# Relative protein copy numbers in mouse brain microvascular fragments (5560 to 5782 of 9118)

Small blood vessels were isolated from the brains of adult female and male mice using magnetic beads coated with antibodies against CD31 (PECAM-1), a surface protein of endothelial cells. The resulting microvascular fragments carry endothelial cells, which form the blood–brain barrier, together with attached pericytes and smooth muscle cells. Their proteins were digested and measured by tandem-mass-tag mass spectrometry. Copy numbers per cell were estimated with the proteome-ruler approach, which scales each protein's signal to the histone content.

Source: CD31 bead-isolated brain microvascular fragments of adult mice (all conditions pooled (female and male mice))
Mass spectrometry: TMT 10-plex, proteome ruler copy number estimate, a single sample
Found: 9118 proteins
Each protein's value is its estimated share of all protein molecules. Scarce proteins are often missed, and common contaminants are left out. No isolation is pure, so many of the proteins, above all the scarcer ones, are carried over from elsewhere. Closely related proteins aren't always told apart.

5560. 2900026A02Rik, RIKEN cDNA 2900026A02 gene [6.3 ppm]
5561. Scd1, Acyl-CoA desaturase 1 [6.2 ppm, annotated in: endoplasmic reticulum and microsome membrane]
5562. Slc22a17, Solute carrier family 22 member 17 [6.2 ppm, annotated in: cell membrane and vacuole]
5563. Guf1, Translation factor Guf1, mitochondrial [6.2 ppm, annotated in: mitochondrion]
5564. Tnfaip1, BTB/POZ domain-containing adapter for CUL3-mediated RhoA degradation protein 2 [6.2 ppm, annotated in: cytoplasm and nucleus]
5565. Dph7, Diphthine methyltransferase [6.2 ppm]
5566. Klhl11, Kelch-like protein 11 [6.2 ppm]
5567. Sash1, SAM and SH3 domain containing 1 [6.2 ppm]
5568. Plcxd3, phosphatidylinositol-specific phospholipase C, X domain containing 3 [6.2 ppm]
5569. Plpp6, Polyisoprenoid diphosphate/phosphate phosphohydrolase PLPP6 [6.2 ppm, annotated in: endoplasmic reticulum and nucleus]
5570. Ralgapa1, Ral GTPase activating protein, alpha subunit 1 [6.2 ppm]
5571. Grin1, Glutamate receptor ionotropic, NMDA 1 [6.2 ppm, annotated in: cell membrane and postsynaptic cell membrane]
5572. Tex2, Testis-expressed protein 2 [6.2 ppm, annotated in: endoplasmic reticulum and nucleus]
5573. Rnf126, E3 ubiquitin-protein ligase RNF126 [6.2 ppm, annotated in: cytoplasm and nucleus]
5574. Brms1, Breast cancer metastasis-suppressor 1 homolog [6.2 ppm, annotated in: nucleus and cytoplasm]
5575. Lpcat4, Lysophospholipid acyltransferase LPCAT4 [6.2 ppm, annotated in: endoplasmic reticulum]
5576. Tars3, Threonine--tRNA ligase 2, cytoplasmic [6.2 ppm, annotated in: cytoplasm and nucleus]
5577. Nemp2, Nuclear envelope integral membrane protein 2 [6.2 ppm, annotated in: nucleus]
5578. Ngef, Ephexin-1 [6.2 ppm, annotated in: cytoplasm and membrane]
5579. Peli1, E3 ubiquitin-protein ligase pellino homolog 1 [6.2 ppm, annotated in: chromosome]
5580. Nab2, Ngfi-A binding protein 2 [6.2 ppm]
5581. Slc30a6, Zinc transporter 6 [6.2 ppm, annotated in: Golgi]
5582. Evi5l, ecotropic viral integration site 5 like [6.2 ppm]
5583. Mrps24, Small ribosomal subunit protein uS3m [6.2 ppm, annotated in: mitochondrion]
5584. Tulp3, Tubby-related protein 3 [6.2 ppm, annotated in: nucleus and cell membrane]
5585. Tmem126a, Transmembrane protein 126A [6.2 ppm, annotated in: mitochondrion]
5586. Spats2l, SPATS2-like protein [6.1 ppm, annotated in: cytoplasm and nucleus]
5587. Ppp1r37, Protein phosphatase 1 regulatory subunit 37 [6.1 ppm]
5588. Rxra, retinoid X receptor alpha [6.1 ppm]
5589. Syne1, spectrin repeat containing, nuclear envelope 1 [6.1 ppm]
5590. Ahctf1, Protein ELYS [6.1 ppm, annotated in: chromosome and centromere]
5591. Ndrg4, Protein NDRG4 [6.1 ppm, annotated in: cytoplasm and cytosol]
5592. Cyp2j9, cytochrome P450, family 2, subfamily j, polypeptide 9 [6.1 ppm]
5593. Rab39b, Ras-related protein Rab-39B [6.1 ppm, annotated in: cell membrane and cytoplasmic vesicle membrane]
5594. Map3k11, Mitogen-activated protein kinase kinase kinase 11 [6.1 ppm, annotated in: cytoplasm and cytoskeleton]
5595. Elovl5, Very long chain fatty acid elongase 5 [6.1 ppm, annotated in: endoplasmic reticulum and cell projection]
5596. Mgmt, Methylated-DNA--protein-cysteine methyltransferase [6.1 ppm, annotated in: nucleus]
5597. Mrpl3, Large ribosomal subunit protein uL3m [6.1 ppm, annotated in: mitochondrion]
5598. Znf598, E3 ubiquitin-protein ligase ZNF598 [6.1 ppm, annotated in: cytoplasm and cytosol]
5599. Pik3cg, phosphatidylinositol-4,5-bisphosphate 3-kinase catalytic subunit gamma [6.1 ppm]
5600. Ubqln2, Ubiquilin-2 [6.1 ppm, annotated in: cytoplasm and nucleus]
5601. Nars2, Asparaginyl-tRNA synthetase [6.1 ppm, annotated in: mitochondrion]
5602. Get4, Golgi to ER traffic protein 4 homolog [6.1 ppm, annotated in: cytoplasm and cytosol]
5603. Fdx2, Ferredoxin-2, mitochondrial [6.1 ppm, annotated in: mitochondrion]
5604. Cyp39a1, 24-hydroxycholesterol 7-alpha-hydroxylase [6.1 ppm, annotated in: endoplasmic reticulum and microsome membrane]
5605. Gabra3, Gamma-aminobutyric acid receptor subunit alpha-3 [6.1 ppm, annotated in: postsynaptic cell membrane and cell membrane]
5606. Tmem154, Transmembrane protein 154 [6.1 ppm, annotated in: membrane]
5607. Nab1, Ngfi-A binding protein 1 [6.1 ppm]
5608. Aptx, Aprataxin [6 ppm, annotated in: nucleus and nucleoplasm]
5609. Pdgfd, Platelet-derived growth factor D [6 ppm, annotated in: secreted]
5610. Arhgap6, Rho GTPase-activating protein 6 [6 ppm, annotated in: cytoplasm]
5611. Myh11, myosin, heavy polypeptide 11, smooth muscle [6 ppm]
5612. Atp9a, ATPase, class II, type 9A [6 ppm]
5613. Ccnd1, G1/S-specific cyclin-D1 [6 ppm, annotated in: nucleus and cytoplasm]
5614. Saal1, Protein SAAL1 [6 ppm, annotated in: nucleus]
5615. Ms4a4a, membrane-spanning 4-domains, subfamily A, member 4A [6 ppm]
5616. Chpt1, Cholinephosphotransferase 1 [6 ppm, annotated in: Golgi]
5617. Afdn, Afadin [6 ppm, annotated in: cell junction and adherens junction]
5618. St8sia4, CMP-N-acetylneuraminate-poly-alpha-2,8-sialyltransferase [6 ppm, annotated in: Golgi and secreted]
5619. Adcyap1r1, adenylate cyclase activating polypeptide 1 receptor 1 [6 ppm]
5620. Sco1, Protein SCO1 homolog, mitochondrial [6 ppm, annotated in: mitochondrion]
5621. Ttc9, Tetratricopeptide repeat protein 9A [6 ppm]
5622. St6gal1, Beta-galactoside alpha-2,6-sialyltransferase 1 [6 ppm, annotated in: Golgi and secreted]
5623. Cyp4f14, Leukotriene-B4 omega-hydroxylase 3 [6 ppm, annotated in: endoplasmic reticulum and microsome membrane]
5624. Casd1, N-acetylneuraminate (7)9-O-acetyltransferase [6 ppm, annotated in: Golgi]
5625. Sh3pxd2b, SH3 and PX domain-containing protein 2B [6 ppm, annotated in: cytoplasm and cell projection]
5626. Ubqln4, Ubiquilin-4 [6 ppm, annotated in: nucleus and cytoplasm]
5627. Commd3, COMM domain-containing protein 3 [6 ppm, annotated in: cytoplasm and nucleus]
5628. Rdh10, Retinol dehydrogenase 10 [6 ppm, annotated in: microsome membrane and endoplasmic reticulum]
5629. Larp4b, La-related protein 4B [6 ppm, annotated in: cytoplasm and cytosol]
5630. Pick1, protein interacting with C kinase 1 [6 ppm]
5631. Lrch4, Leucine-rich repeat and calponin homology domain-containing protein 4 [6 ppm, annotated in: cell membrane]
5632. Shpk, Sedoheptulokinase [6 ppm, annotated in: cytoplasm]
5633. Nsa2, NSA2 ribosome biogenesis homolog [6 ppm]
5634. Rnasel, ribonuclease L (2', 5'-oligoisoadenylate synthetase-dependent) [6 ppm]
5635. Marveld2, MARVEL domain-containing protein 2 [6 ppm, annotated in: cell membrane and cell junction]
5636. Rufy2, RUN and FYVE domain-containing protein 2 [6 ppm, annotated in: nucleus]
5637. Wtap, WT1 associating protein [6 ppm]
5638. Nosip, Nitric oxide synthase-interacting protein [6 ppm, annotated in: cytoplasm and nucleus]
5639. Lrrfip1, Leucine-rich repeat flightless-interacting protein 1 [6 ppm, annotated in: nucleus and cytoplasm]
5640. Ints1, integrator complex subunit 1 [6 ppm]
5641. C3, Complement C3 [6 ppm, annotated in: secreted and cell surface]
5642. Trdmt1, tRNA (cytosine(38)-C(5))-methyltransferase [6 ppm, annotated in: cytoplasm]
5643. Psmf1, Proteasome inhibitor PI31 subunit [6 ppm, annotated in: cytoplasm and endoplasmic reticulum]
5644. Gas7, growth arrest specific 7 [6 ppm]
5645. Ppm1e, Protein phosphatase 1E [6 ppm, annotated in: nucleus and cytoplasm]
5646. Ercc3, General transcription and DNA repair factor IIH helicase/translocase subunit XPB [5.9 ppm, annotated in: nucleus]
5647. Armc9, LisH domain-containing protein ARMC9 [5.9 ppm, annotated in: cytoplasm and cytoskeleton]
5648. Arhgef7, Rho guanine nucleotide exchange factor 7 [5.9 ppm, annotated in: cell junction and focal adhesion]
5649. Aspa, Aspartoacylase [5.9 ppm, annotated in: cytoplasm and nucleus]
5650. Cxadr, Coxsackievirus and adenovirus receptor homolog [5.9 ppm, annotated in: cell membrane and basolateral cell membrane]
5651. Iqsec2, IQ motif and Sec7 domain 2 [5.9 ppm]
5652. Rap1gds1, Rap1 GTPase-GDP dissociation stimulator 1 [5.9 ppm, annotated in: cytoplasm and cytosol]
5653. Rapgef1, Rap guanine nucleotide exchange factor (GEF) 1 [5.9 ppm]
5654. Ift46, intraflagellar transport 46 [5.9 ppm]
5655. Gigyf2, GRB10 interacting GYF protein 2 [5.9 ppm]
5656. Tjap1, Tight junction-associated protein 1 [5.9 ppm, annotated in: Golgi and cell junction]
5657. Folh1, Glutamate carboxypeptidase 2 [5.9 ppm, annotated in: cell membrane]
5658. Stra6, stimulated by retinoic acid gene 6 [5.9 ppm]
5659. Mynn, Myoneurin [5.9 ppm, annotated in: nucleus]
5660. Fhit, Bis(5'-adenosyl)-triphosphatase [5.9 ppm, annotated in: cytoplasm and nucleus]
5661. Usp25, Ubiquitin carboxyl-terminal hydrolase 25 [5.9 ppm, annotated in: cytoplasm and nucleus]
5662. B4gat1, Beta-1,4-glucuronyltransferase 1 [5.9 ppm, annotated in: Golgi]
5663. Col4a1, collagen, type IV, alpha 1 [5.9 ppm]
5664. Ercc4, DNA repair endonuclease XPF [5.9 ppm, annotated in: nucleus and chromosome]
5665. Kcna1, Potassium voltage-gated channel subfamily A member 1 [5.9 ppm, annotated in: cell membrane and cell projection]
5666. Zer1, Protein zer-1 homolog [5.9 ppm]
5667. Arhgap22, Rho GTPase-activating protein 22 [5.9 ppm, annotated in: cytoplasm and nucleus]
5668. Slc17a6, solute carrier family 17 (sodium-dependent inorganic phosphate cotransporter), member 6 [5.9 ppm]
5669. Cdk4, Cyclin-dependent kinase 4 [5.9 ppm, annotated in: cytoplasm and nucleus]
5670. Meak7, MTOR-associated protein MEAK7 [5.9 ppm, annotated in: membrane and cytoplasm]
5671. Rasa3, Ras GTPase-activating protein 3 [5.9 ppm]
5672. Lysmd2, LysM, putative peptidoglycan-binding, domain containing 2 [5.8 ppm]
5673. Hspbp1, Hsp70-binding protein 1 [5.8 ppm]
5674. Nop9, Nucleolar protein 9 [5.8 ppm]
5675. Usf1, Upstream stimulatory factor 1 [5.8 ppm, annotated in: nucleus]
5676. Mob3a, MOB kinase activator 3A [5.8 ppm]
5677. Hif1an, Hypoxia-inducible factor 1-alpha inhibitor [5.8 ppm, annotated in: nucleus and cytoplasm]
5678. Camkk2, Calcium/calmodulin-dependent protein kinase kinase 2 [5.8 ppm, annotated in: nucleus and cytoplasm]
5679. Edem1, ER degradation-enhancing alpha-mannosidase-like protein 1 [5.8 ppm, annotated in: endoplasmic reticulum]
5680. Gnal, Guanine nucleotide-binding protein G(olf) subunit alpha [5.8 ppm, annotated in: cell membrane]
5681. Mettl9, Protein-L-histidine N-pros-methyltransferase [5.8 ppm, annotated in: endoplasmic reticulum and mitochondrion]
5682. Mrpl41, Large ribosomal subunit protein mL41 [5.8 ppm, annotated in: mitochondrion]
5683. Ctnna3, Catenin alpha-3 [5.8 ppm, annotated in: cytoplasm and cytoskeleton]
5684. Phf10, PHD finger protein 10 [5.8 ppm]
5685. Ndrg2, Protein NDRG2 [5.8 ppm, annotated in: cytoplasm and perinuclear region]
5686. Camkmt, Calmodulin-lysine N-methyltransferase [5.8 ppm, annotated in: cytoplasm and nucleus]
5687. Pde1b, phosphodiesterase 1B, Ca2+-calmodulin dependent [5.8 ppm]
5688. Tefm, Transcription elongation factor, mitochondrial [5.8 ppm, annotated in: mitochondrion]
5689. Mtnd5, NADH-ubiquinone oxidoreductase chain 5 [5.8 ppm, annotated in: mitochondrion]
5690. Lpin1, lipin 1 [5.8 ppm]
5691. Naa12, N(alpha)-acetyltransferase 12, NatA catalytic subunit [5.8 ppm]
5692. Gls, glutaminase [5.8 ppm]
5693. Aldh1b1, Aldehyde dehydrogenase X, mitochondrial [5.8 ppm, annotated in: mitochondrion]
5694. Tbl3, Transducin beta-like protein 3 [5.8 ppm, annotated in: nucleus and nucleolus]
5695. Prps1, Ribose-phosphate pyrophosphokinase 1 [5.8 ppm]
5696. Pros1, Vitamin K-dependent protein S [5.8 ppm, annotated in: secreted]
5697. Myo5a, myosin VA [5.8 ppm]
5698. Ddhd2, Triacylglycerol hydrolase DDHD2 [5.8 ppm, annotated in: cytoplasm and cytosol]
5699. Reep2, Receptor expression-enhancing protein 2 [5.8 ppm, annotated in: membrane]
5700. Prpf18, Pre-mRNA-splicing factor 18 [5.8 ppm, annotated in: nucleus]
5701. Skic3, Superkiller complex protein 3 [5.8 ppm, annotated in: cytoplasm and nucleus]
5702. Zmat5, Zinc finger matrin-type protein 5 [5.8 ppm, annotated in: nucleus]
5703. Kif13a, kinesin family member 13A [5.8 ppm]
5704. Syn1, Synapsin-1 [5.7 ppm, annotated in: synapse and Golgi]
5705. Ldlr, low density lipoprotein receptor [5.7 ppm]
5706. Phykpl, 5-phosphohydroxy-L-lysine phospho-lyase [5.7 ppm, annotated in: mitochondrion]
5707. Chp2, Calcineurin B homologous protein 2 [5.7 ppm, annotated in: cytoplasm and nucleus]
5708. Wdfy2, WD repeat and FYVE domain-containing protein 2 [5.7 ppm, annotated in: endosome and early endosome]
5709. Ppfibp1, Liprin-beta-1 [5.7 ppm, annotated in: cytoplasm and cell cortex]
5710. Spry4, Protein sprouty homolog 4 [5.7 ppm, annotated in: cytoplasm and cell projection]
5711. Trex1, Three-prime repair exonuclease 1 [5.7 ppm, annotated in: nucleus and cytoplasm]
5712. Ppp3cc, Serine/threonine-protein phosphatase 2B catalytic subunit gamma isoform [5.7 ppm, annotated in: mitochondrion]
5713. Capzb, F-actin-capping protein subunit beta [5.7 ppm, annotated in: cytoplasm and cytoskeleton]
5714. Lyplal1, lysophospholipase-like 1 [5.7 ppm]
5715. Dhx34, DEAH (Asp-Glu-Ala-His) box polypeptide 34 [5.7 ppm]
5716. Sos2, SOS Ras/Rho guanine nucleotide exchange factor 2 [5.7 ppm]
5717. Smarcal1, SWI/SNF-related matrix-associated actin-dependent regulator of chromatin subfamily A-like protein 1 [5.7 ppm, annotated in: nucleus]
5718. Oscp1, Protein OSCP1 [5.7 ppm, annotated in: basal cell membrane]
5719. Ddx50, ATP-dependent RNA helicase DDX50 [5.7 ppm, annotated in: nucleus and nucleolus]
5720. Sqstm1, Sequestosome-1 [5.7 ppm, annotated in: cytoplasmic vesicle and autophagosome]
5721. Tbc1d8b, TBC1 domain family member 8B [5.7 ppm, annotated in: cytoplasm and cytosol]
5722. Trpc1, transient receptor potential cation channel, subfamily C, member 1 [5.7 ppm]
5723. Gpn2, GPN-loop GTPase 2 [5.7 ppm]
5724. Chl1, Neural cell adhesion molecule L1-like protein [5.7 ppm, annotated in: cell membrane and secreted]
5725. Septin2, Septin-2 [5.7 ppm, annotated in: cytoplasm and cytoskeleton]
5726. Traf6, TNF receptor-associated factor 6 [5.7 ppm, annotated in: cytoplasm and cell cortex]
5727. Gtpbp10, GTP-binding protein 10 [5.7 ppm, annotated in: nucleus and nucleolus]
5728. Tyw1, S-adenosyl-L-methionine-dependent tRNA 4-demethylwyosine synthase TYW1 [5.7 ppm]
5729. Ppp2r5c, protein phosphatase 2, regulatory subunit B', gamma [5.7 ppm]
5730. Tbp, TATA-box-binding protein [5.7 ppm, annotated in: nucleus]
5731. Ubxn2b, UBX domain-containing protein 2B [5.7 ppm, annotated in: nucleus and cytoplasm]
5732. Sestd1, SEC14 domain and spectrin repeat-containing protein 1 [5.7 ppm]
5733. Rngtt, mRNA-capping enzyme [5.7 ppm, annotated in: nucleus]
5734. Map6, Microtubule-associated protein 6 [5.7 ppm, annotated in: cytoplasm and cytoskeleton]
5735. Gtpbp8, GTP-binding protein 8 [5.7 ppm]
5736. Dnase1l1, deoxyribonuclease 1-like 1 [5.6 ppm]
5737. Klhl42, Kelch-like protein 42 [5.6 ppm, annotated in: cytoplasm and cytoskeleton]
5738. Rftn1, Raftlin [5.6 ppm, annotated in: cell membrane and cytoplasm]
5739. Dock7, dedicator of cytokinesis 7 [5.6 ppm]
5740. Letmd1, LETM1 domain-containing protein 1 [5.6 ppm, annotated in: mitochondrion and nucleus]
5741. Epha2, Ephrin type-A receptor 2 [5.6 ppm, annotated in: cell membrane and cell projection]
5742. Kcnj16, Inward rectifier potassium channel 16 [5.6 ppm, annotated in: membrane and basolateral cell membrane]
5743. Ifngr1, Interferon gamma receptor 1 [5.6 ppm, annotated in: cell membrane]
5744. Lgals8, Galectin-8 [5.6 ppm, annotated in: cytoplasmic vesicle and cytoplasm]
5745. F2, coagulation factor II [5.6 ppm]
5746. Sgk1, serum/glucocorticoid regulated kinase 1 [5.6 ppm]
5747. Stxbp5l, Syntaxin-binding protein 5-like [5.6 ppm, annotated in: cytoplasm and cell membrane]
5748. Lss, Lanosterol synthase [5.6 ppm, annotated in: endoplasmic reticulum]
5749. Arhgap27, Rho GTPase-activating protein 27 [5.6 ppm, annotated in: cytoplasm and membrane]
5750. Tbc1d12, TBC1D12: TBC1 domain family, member 12 [5.6 ppm]
5751. Actr6, ARP6 actin-related protein 6 [5.6 ppm]
5752. Htt, huntingtin [5.6 ppm]
5753. Slc39a11, solute carrier family 39 (metal ion transporter), member 11 [5.6 ppm]
5754. Pias4, E3 SUMO-protein ligase PIAS4 [5.6 ppm, annotated in: nucleus and pml body]
5755. Irf2bp1, Interferon regulatory factor 2-binding protein 1 [5.6 ppm, annotated in: nucleus]
5756. Aldh1a3, Retinaldehyde dehydrogenase 3 [5.6 ppm, annotated in: cytoplasm]
5757. Dhx30, DEAH (Asp-Glu-Ala-His) box polypeptide 30 [5.6 ppm]
5758. Msi1, musashi RNA-binding protein 1 [5.6 ppm]
5759. Atpaf2, ATP synthase mitochondrial F1 complex assembly factor 2 [5.5 ppm, annotated in: mitochondrion]
5760. Parp2, Poly [ADP-ribose] polymerase 2 [5.5 ppm, annotated in: nucleus and chromosome]
5761. Zfp512b, zinc finger protein 512B [5.5 ppm]
5762. C9orf72, Guanine nucleotide exchange factor C9orf72 homolog [5.5 ppm, annotated in: nucleus and cytoplasm]
5763. Ctnnal1, Alpha-catulin [5.5 ppm, annotated in: cytoplasm and cytoskeleton]
5764. Gtdc1, glycosyltransferase-like domain containing 1 [5.5 ppm]
5765. Aida, Axin interactor, dorsalization-associated protein [5.5 ppm]
5766. Rsf1, remodeling and spacing factor 1 [5.5 ppm]
5767. Kiaa0319l, Dyslexia-associated protein KIAA0319-like protein [5.5 ppm, annotated in: cytoplasmic granule membrane and Golgi]
5768. Cdk14, Cyclin-dependent kinase 14 [5.5 ppm, annotated in: cell membrane and cytoplasm]
5769. Smg6, Telomerase-binding protein EST1A [5.5 ppm, annotated in: nucleus and nucleolus]
5770. Tead1, TEA domain family member 1 [5.5 ppm]
5771. Cc2d1a, Coiled-coil and C2 domain-containing protein 1A [5.5 ppm, annotated in: cytoplasm and nucleus]
5772. Smug1, Single-strand selective monofunctional uracil DNA glycosylase [5.5 ppm, annotated in: nucleus]
5773. Naip2, Baculoviral IAP repeat-containing protein 1b [5.5 ppm]
5774. Bcl7c, B-cell CLL/lymphoma 7 protein family member C [5.5 ppm]
5775. Nup35, Nucleoporin NUP35 [5.5 ppm, annotated in: nucleus and nuclear pore complex]
5776. Inpp4a, inositol polyphosphate-4-phosphatase, type I [5.5 ppm]
5777. Gpt, Alanine aminotransferase 1 [5.5 ppm, annotated in: cytoplasm]
5778. Suz12, Polycomb protein Suz12 [5.5 ppm, annotated in: nucleus and chromosome]
5779. Ripk3, receptor-interacting serine-threonine kinase 3 [5.5 ppm]
5780. Gria3, Glutamate receptor 3 [5.5 ppm, annotated in: cell membrane and postsynaptic cell membrane]
5781. Dnm3, Dynamin-3 [5.5 ppm, annotated in: cytoplasm and cytoskeleton]
5782. Rrp15, RRP15-like protein [5.5 ppm]